# GLOD4 (Glyoxalase domain-containing protein 4) in Macaca mulatta

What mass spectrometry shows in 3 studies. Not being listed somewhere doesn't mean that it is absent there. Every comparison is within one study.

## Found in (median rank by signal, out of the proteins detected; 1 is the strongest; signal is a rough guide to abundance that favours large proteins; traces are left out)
* seminal plasma [rank 260 of 1600 (1 study)]
* femoral artery [rank 730 of 3500 (1 study)]
* entorhinal cortex [rank 490 of 1300 (1 study)]
* dorsolateral prefrontal cortex [rank 560 of 1100 (1 study)]
* primary visual cortex [rank 630 of 1200 (1 study)]